== EFEMP1 (EGF-containing fibulin-like extracellular matrix protein 1), Homo sapiens [Q12805] (entries 1 to 282 of 564) ==

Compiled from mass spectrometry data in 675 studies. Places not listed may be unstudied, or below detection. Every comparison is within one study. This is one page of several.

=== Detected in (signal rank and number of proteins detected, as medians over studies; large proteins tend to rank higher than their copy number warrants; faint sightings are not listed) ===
- carotid artery [#19 of 1200 (2 studies, 18 to 20)]
- femoral artery [#52 of 3600 (1 study)]
- thoracic aorta [#100 of 6800 (1 study)]
- cartilage chondrocytes [#70 of 3100 (1 study)]
- aqueous humor [#35 of 700 (7 studies, 23 to 58)]
- gastric tumor stroma [#55 of 1500 (1 study)]
- endothelial colony forming cells [#160 of 8300 (1 study)]
- aortic valve [#120 of 3800 (1 study)]
- pancreatic tumor stroma [#88 of 1900 (1 study)]
- arterial media [#56 of 670 (1 study)]
- vitreous humor [#54 of 600 (4 studies, 35 to 59)]
- amniotic fluid [#94 of 1700 (2 studies, 37 to 150)]
- liver endothelial cells [#220 of 8400 (1 study)]
- infrarenal aorta [#120 of 2300 (1 study)]
- cerebrospinal fluid [#70 of 680 (34 studies, middle half 52 to 100)]
- iPSC-derived retinal pigment epithelium [#230 of 7600 (1 study)]
- alveolar type 2 epithelial cells [#160 of 2600 (1 study)]
- retinal pigment epithelium [#260 of 7100 (1 study)]
- urine [#88 of 700 (16 studies, middle half 75 to 100)]
- medulla-derived Silk-Ovarioids [#81 of 580 (1 study)]
- carotid atherosclerotic plaque [#200 of 3000 (2 studies, 41 to 350)]
- umbilical vein endothelial cells [#280 of 5400 (5 studies, 110 to 1700)]
- articular cartilage [#240 of 3800 (2 studies, 44 to 440)]
- pancreatic tumor [#280 of 5100 (4 studies, 160 to 400)]
- blood outgrowth endothelial cells [#380 of 8300 (1 study)]
- bronchoalveolar lavage fluid [#190 of 1800 (5 studies, 150 to 1600)]
- cortex-derived Silk-Ovarioids [#110 of 580 (1 study)]
- abdominal aorta [#120 of 600 (1 study)]
- ECRF24 cells [#300 of 3300 (1 study)]
- internal thoracic artery endothelial cells [#290 of 3000 (1 study)]
- left atrium [#430 of 5300 (1 study)]
- bronchoalveolar lavage fluid (Homo sapiens with Severe acute respiratory syndrome coronavirus 2) [#160 of 720 (1 study)]
- NP/inner annulus fibrosus [#190 of 990 (1 study)]
- nucleus pulposus [#180 of 830 (1 study)]
- gastric tumor tissue immune cells [#250 of 1600 (1 study)]
- drain fluid [#250 of 1500 (1 study)]
- synovial membrane [#560 of 7000 (1 study)]
- anus [#340 of 2600 (1 study)]
- fibroblastic foci [#320 of 2000 (2 studies, 260 to 380)]
- lymph node perfusate [#280 of 1500 (1 study)]
- meningioma [#200 of 760 (2 studies, 140 to 260)]
- placental villi (Homo sapiens with Zika virus) [#420 of 3200 (1 study)]
- lung fibroblasts on scaffold [#150 of 390 (1 study)]
- HUVEC [#610 of 6300 (6 studies, 190 to 2700)]
- urothelial cells [#670 of 7500 (1 study)]
- seroma fluid [#110 of 210 (1 study)]
- follicular fluid [#250 of 980 (1 study)]
- pleura [#600 of 5500 (1 study)]
- placental villi [#460 of 3200 (1 study)]
- lymph [#130 of 250 (1 study)]
- mural thrombus [#340 of 1700 (1 study)]
- surgical drain fluid [#340 of 1700 (1 study)]
- lung [#450 of 2900 (12 studies, middle half 330 to 650)]
- pheochromocytoma cells [#500 of 3600 (1 study)]
- ovarian carcinoma [#560 of 4400 (1 study)]
- cardiac endothelial cells [#780 of 8400 (1 study)]
- brain microvascular endothelial cells [#600 of 4900 (5 studies, 440 to 1700)]
- right atrial appendage [#550 of 3900 (1 study)]
- urothelial cells (Homo sapiens with BK polyomavirus) [#770 of 7500 (1 study)]
- lung tumor [#610 of 4700 (5 studies, 500 to 1600)]
- uterosacral ligament [#260 of 870 (1 study)]
- liver metastasis [#740 of 7000 (1 study)]
- sonicate fluid [#390 of 1900 (2 studies, 250 to 540)]
- synovial fluid [#180 of 400 (2 studies, 160 to 200)]
- sural nerve [#280 of 920 (1 study)]
- right atrium [#680 of 5200 (2 studies, 670 to 690)]
- Burkitt lymphoma tumor [#660 of 4900 (1 study)]
- brain endothelial cells [#880 of 8500 (1 study)]
- skin [#540 of 3200 (10 studies, middle half 340 to 1100)]
- coronary artery endothelial cells [#600 of 3900 (4 studies, 260 to 980)]
- inner annulus fibrosus [#300 of 970 (1 study)]
- placenta barrier model [#810 of 7000 (1 study)]
- bile duct [#510 of 2800 (2 studies, 270 to 750)]
- left atrial appendage [#470 of 2200 (1 study)]
- sweat [#310 of 920 (2 studies, 300 to 320)]
- dermis [#440 of 1800 (2 studies, 370 to 510)]
- blood serum [#210 of 400 (13 studies, middle half 200 to 260)]
- oral squamous cell carcinoma [#720 of 4600 (1 study)]
- thyroid [#470 of 1900 (3 studies, 340 to 770)]
- left ventricle myocardium [#570 of 2800 (1 study)]
- mitral valve [#600 of 3000 (1 study)]
- outer annulus fibrosus [#430 of 1500 (1 study)]
- blood plasma [#220 of 380 (38 studies, middle half 180 to 230)]
- tumor [#880 of 6200 (1 study)]
- SCC13 cells [#750 of 4400 (1 study)]
- N/TERT keratinocytes [#780 of 4700 (1 study)]
- intervertebral disc [#420 of 1400 (1 study)]
- sputum [#430 of 1400 (4 studies, 350 to 1100)]
- umbilical artery [#260 of 500 (1 study)]
- lung endothelial cells [#1100 of 8500 (1 study)]
- chorionic villi [#390 of 1100 (2 studies, 340 to 430)]
- ovarian tumor [#980 of 7300 (3 studies, 840 to 2400)]
- mammary gland [#360 of 950 (1 study)]
- urinary bladder [#640 of 3100 (2 studies, 560 to 730)]
- bile [#530 of 2000 (2 studies, 500 to 560)]
- epiretinal membrane [#410 of 1200 (1 study)]
- kidney endothelial cells [#1100 of 8500 (1 study)]
- wound fluid [#340 of 750 (1 study)]
- pancreatic neuroendocrine neoplasm [#1000 of 7000 (1 study)]
- ovary [#760 of 3600 (2 studies, 450 to 1100)]
- dermal lymphatic endothelial cells [#870 of 4600 (1 study)]
- pancreatic β-like cell spheroids [#620 of 2400 (1 study)]
- nasal mucosa [#820 of 4000 (1 study)]
- amnion [#620 of 2100 (1 study)]
- breast [#690 of 2600 (5 studies, 290 to 940)]
- pancreatic tumor epithelium [#780 of 3200 (1 study)]
- aortic endothelial cells [#1100 of 6100 (2 studies, 680 to 1500)]
- prostate [#710 of 2500 (4 studies, 330 to 3600)]
- cerebral thrombus [#340 of 530 (1 study)]
- synovial fibroblasts [#1100 of 6000 (1 study)]
- semen [#400 of 720 (1 study)]
- mature scar [#560 of 1400 (1 study)]
- pancreatic stroma [#670 of 2000 (1 study)]
- colon submucosa/wall [#830 of 3000 (1 study)]
- subcutaneous adipose tissue [#840 of 3100 (4 studies, 290 to 1200)]
- lung microvascular endothelial cells [#1000 of 4600 (1 study)]
- valve interstitial cells [#1300 of 7600 (1 study)]
- coronary artery [#450 of 880 (1 study)]
- colorectal tumor [#970 of 4000 (5 studies, 480 to 2900)]
- KYSE-270 cells [#1400 of 8300 (1 study)]
- head and neck squamous cell carcinoma tumor [#1500 of 9200 (1 study)]
- colon [#1000 of 4400 (7 studies, 410 to 2400)]
- lens capsule [#410 of 680 (2 studies, 210 to 610)]
- metastatic pancreatic ductal adenocarcinoma tumor [#1300 of 7000 (1 study)]
- thrombus [#680 of 1800 (2 studies, 530 to 830)]
- melanoma [#1300 of 6100 (2 studies, 740 to 1800)]
- craniopharyngioma [#980 of 3600 (1 study)]
- U251 cells [#1100 of 4500 (2 studies, 1100 to 1200)]
- intervertebral disc (Homo sapiens with Mycobacterium tuberculosis) [#630 of 1400 (1 study)]
- glomeruli [#1000 of 3800 (2 studies, 380 to 1700)]
- thyroid gland [#1100 of 4100 (2 studies, 1100 to 1200)]
- N/TERT-1 keratinocytes [#1500 of 6900 (1 study)]
- 3D bone model [#1000 of 3300 (1 study)]
- visceral adipose tissue [#840 of 2300 (3 studies, 380 to 910)]
- placenta [#710 of 1600 (3 studies, 450 to 1500)]
- EA.hy926 cells [#1600 of 7900 (2 studies, 810 to 2400)]
- iPSC-derived endothelial cells [#1500 of 6700 (1 study)]
- CD4+CCR6+ T cells [#1300 of 5000 (1 study)]
- tear fluid and conjunctival cells [#620 of 1100 (1 study)]
- heart [#1100 of 3500 (4 studies, 930 to 1300)]
- seminal vesicle [#810 of 1800 (1 study)]
- endometrium [#1200 of 4000 (1 study)]
- meninges [#1000 of 2800 (2 studies, 540 to 1500)]
- glomerulus [#1000 of 2900 (2 studies, 780 to 1300)]
- dermal fibroblasts [#1500 of 6200 (4 studies, 730 to 4100)]
- occipital artery [#1300 of 4200 (1 study)]
- lung alveoli [#810 of 1700 (1 study)]
- nasal secretions [#740 of 1400 (1 study)]
- metastatic tumor [#920 of 2100 (1 study)]
- breast tumor [#1300 of 4100 (5 studies, 1000 to 2400)]
- dermal interstitial fluid [#740 of 1300 (1 study)]
- endothelial cells [#1400 of 4300 (1 study)]
- exocrine pancreas parenchyma [#1600 of 5900 (1 study)]
- decidua [#920 of 1900 (1 study)]
- tear fluid [#1100 of 2700 (4 studies, 820 to 1200)]
- oral squamous cell carcinoma tissue [#880 of 1700 (1 study)]
- temporal artery [#1400 of 4200 (1 study)]
- tumor interstitial fluid [#1000 of 2200 (1 study)]
- rectal cancer [#1400 of 4000 (1 study)]
- ARPE-19 cells [#1800 of 6600 (2 studies, 1200 to 2300)]
- skeletal muscle myotubes [#1300 of 3400 (2 studies, 850 to 1700)]
- lymph node [#980 of 2000 (1 study)]
- left ventricle [#1600 of 5000 (5 studies, 1200 to 2100)]
- paraganglioma [#1300 of 3500 (1 study)]
- epithelium overlying fibroblastic foci [#1100 of 2500 (1 study)]
- hepatic stellate cells [#1800 of 6400 (1 study)]
- intestine [#1100 of 2200 (1 study)]
- interventricular septum [#1700 of 5400 (1 study)]
- platelets [#1400 of 3500 (3 studies, 870 to 2100)]
- lung airway cells [#910 of 1500 (1 study)]
- dermal microvascular endothelial cells [#2000 of 6500 (1 study)]
- kidney tubulointerstitium [#2000 of 6800 (1 study)]
- tonsil [#1500 of 3600 (2 studies, 1200 to 1700)]
- anterior lens capsule [#1800 of 5500 (1 study)]
- coronary artery smooth muscle cells [#1500 of 3600 (2 studies, 1400 to 1600)]
- appendix [#1100 of 2000 (1 study)]
- gastric tumor tissue [#980 of 1500 (1 study)]
- trigeminal ganglion [#1300 of 2300 (1 study)]
- astrocytes [#2000 of 5600 (1 study)]
- high-grade glioma [#1800 of 4600 (1 study)]
- uterine fluid [#1300 of 2400 (1 study)]
- heart left ventricle [#2000 of 5500 (3 studies, 1500 to 2100)]
- blood platelets [#1200 of 1900 (3 studies, 820 to 2100)]
- MRC-5 cells [#1600 of 3600 (2 studies, 860 to 2400)]
- BEAS-2B cells [#1400 of 2500 (1 study)]
- skeletal muscle fibers [#1500 of 2800 (2 studies)]
- colon mucosa [#1700 of 3700 (4 studies, 890 to 1900)]
- bone marrow mesenchymal stromal cells [#1900 of 4800 (2 studies, 1900 to 2000)]
- CuFi-5 cells [#1700 of 3700 (1 study)]
- choroid plexus organoids [#2300 of 6300 (1 study)]
- kidney [#1800 of 3900 (5 studies, 1500 to 2300)]
- skull [#1900 of 4200 (2 studies, 980 to 2700)]
- HT-1080 cells [#2300 of 6200 (4 studies, 1800 to 2500)]
- myocardium [#1500 of 2800 (1 study)]
- SCaBER cells [#2200 of 5400 (1 study)]
- astrocytes (Homo sapiens with Severe acute respiratory syndrome coronavirus 2) [#2200 of 5600 (1 study)]
- liver spheroids [#2300 of 5900 (1 study)]
- keratinocytes [#1900 of 3900 (4 studies, 1200 to 3000)]
- astrocytes (Homo sapiens with Human immunodeficiency virus 1 with Severe acute respiratory syndrome coronavirus 2) [#2300 of 5600 (1 study)]
- stem cell-derived cardiomyocyte aggregates [#1900 of 4000 (1 study)]
- olfactory mucosa [#1800 of 3300 (1 study)]
- frontal cortex [#2300 of 5500 (2 studies)]
- sperm [#2200 of 5000 (3 studies, 1200 to 2500)]
- colon goblet cells [#2600 of 6800 (1 study)]
- motor cortex [#1800 of 3000 (1 study)]
- glioblastoma [#2600 of 6400 (3 studies, 600 to 3700)]
- cardiac fibroblasts [#1900 of 3200 (2 studies, 1500 to 2300)]
- HBLAK cells [#1700 of 2400 (1 study)]
- adrenal gland [#2700 of 6300 (3 studies, 2000 to 3100)]
- liver [#2400 of 4900 (11 studies, middle half 1200 to 3000)]
- adrenal medulla [#1700 of 2400 (1 study)]
- skeletal muscle [#1900 of 3100 (4 studies, 1100 to 2000)]
- esophagus [#2700 of 5900 (2 studies, 1700 to 3600)]
- white matter [#2100 of 3600 (3 studies, 920 to 2400)]
- mesenchymal stem cells [#2900 of 7200 (2 studies, 2100 to 3800)]
- T cells [#2000 of 3400 (1 study)]
- NCI-H292 cells [#2700 of 6000 (1 study)]
- hTERT RPE-1 cells [#2800 of 6100 (2 studies, 2000 to 3600)]
- cerebellum [#2200 of 3900 (1 study)]
- H460 cells [#2000 of 3000 (1 study)]
- intermediate monocytes [#2300 of 4100 (1 study)]
- HMEC-1 cells [#2100 of 3300 (1 study)]
- BT-549 cells [#2500 of 4800 (1 study)]
- SUM159PT cells [#3000 of 6400 (1 study)]
- intracellular in epithelial cells (Pseudomonas aeruginosa with Homo sapiens) [#2400 of 4200 (1 study)]
- colorectal adenoma [#2700 of 5200 (2 studies, 2200 to 3300)]
- ileum [#2300 of 3500 (1 study)]
- hippocampus [#2600 of 4700 (2 studies, 2300 to 3000)]
- SU.86.86 cells [#3400 of 7900 (1 study)]
- Jurkat cells [#3300 of 7500 (3 studies, 2000 to 5200)]
- MRC-5 cells (Homo sapiens with Simian adenovirus Y25 with Severe acute respiratory syndrome coronavirus 2) [#3000 of 5900 (1 study)]
- transplanted colon organoids [#3200 of 6700 (1 study)]
- articular chondrocytes [#2500 of 4000 (2 studies, 470 to 4400)]
- skin fibroblasts [#3200 of 6500 (2 studies, 2000 to 4400)]
- kidney tubules [#2800 of 5000 (1 study)]
- nasal epithelium ALI culture [#2600 of 4300 (1 study)]
- midbrain organoids [#3200 of 6300 (1 study)]
- T47D cells [#2900 of 5300 (2 studies, 2300 to 3600)]
- peripheral blood mononuclear cells [#2700 of 4500 (2 studies, 1300 to 4100)]
- fibroblasts [#3300 of 6800 (3 studies, 2600 to 4200)]
- brainstem [#2600 of 4000 (1 study)]
- embryoid bodies [#3900 of 9000 (1 study)]
- C-28/I2 cells [#2600 of 3800 (1 study)]
- iPSC-derived midbrain progenitor cells [#3400 of 6700 (1 study)]
- pancreas [#3300 of 6300 (2 studies, 2300 to 4300)]
- bronchial epithelial cells [#2600 of 3700 (1 study)]
- nasal epithelium ALI culture (Homo sapiens with Severe acute respiratory syndrome coronavirus 2) [#2800 of 4300 (1 study)]
- liver sinusoidal endothelial cells [#3600 of 6800 (1 study)]
- H441 cells [#3900 of 7700 (2 studies, 3300 to 4400)]
- medulloblastoma [#3900 of 7700 (2 studies, 2600 to 5100)]
- NCI-H660 cells [#4300 of 9500 (1 study)]
- MCF10A cells [#3600 of 6300 (1 study)]
- perirhinal cortex [#3200 of 4900 (1 study)]
- CA1 region of hippocampus [#3400 of 5300 (1 study)]
- entorhinal cortex [#3200 of 4800 (1 study)]
- granulosa cells [#3500 of 5700 (1 study)]
- MDA-MB-231 cells [#3700 of 6400 (5 studies, 2800 to 5200)]
- cerebral organoids [#3900 of 6900 (2 studies, 2500 to 5300)]
- foreskin fibroblasts [#4500 of 9000 (1 study)]
- Merkel cell carcinoma xenograft tumor (Homo sapiens with Mus musculus) [#5000 of 11000 (1 study)]
- fibroblasts (Homo sapiens with Murine respirovirus) [#4200 of 7300 (1 study)]
- fibroblasts (Homo sapiens with Human betaherpesvirus 5) [#4000 of 6900 (1 study)]
- HaCaT cells [#4500 of 8400 (1 study)]
- iPSC-derived cardiomyocytes [#3900 of 6000 (1 study)]
- peripheral blood leukemia cells [#3800 of 5800 (1 study)]
- soleus muscle [#3800 of 5800 (1 study)]
- HFFF-TERT fibroblasts (Homo sapiens with Human betaherpesvirus 5) [#4000 of 6200 (1 study)]
- HFFF-TERT fibroblasts (Homo sapiens with human cytomegalovirus) [#4300 of 7300 (1 study)]
- peripheral blood AML blasts [#3800 of 5500 (1 study)]
- U2OS cells [#4500 of 7500 (4 studies, 3900 to 5200)]
- jejunal mucosa [#4200 of 6400 (1 study)]
- NCI-H2030 cells [#4700 of 7900 (1 study)]
- OVCAR-8 cells [#4300 of 6600 (1 study)]
- SW620 cells [#4600 of 7200 (1 study)]
- glioma stem cells [#4600 of 7000 (1 study)]
- HFFF2 cells [#4600 of 6700 (1 study)]
- medulloblastoma tumor [#5200 of 8300 (1 study)]
- NCI-H1975 cells [#5100 of 7900 (1 study)]
- embryonic stem cells [#5500 of 9000 (1 study)]
- DAOY cells [#4800 of 7000 (1 study)]
- cholangiocytes [#5100 of 7500 (1 study)]

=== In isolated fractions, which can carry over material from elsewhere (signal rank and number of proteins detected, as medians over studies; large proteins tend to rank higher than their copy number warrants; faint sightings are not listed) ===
- ASC52telo cells, extracellular vesicles [#5 of 3700 (1 study)]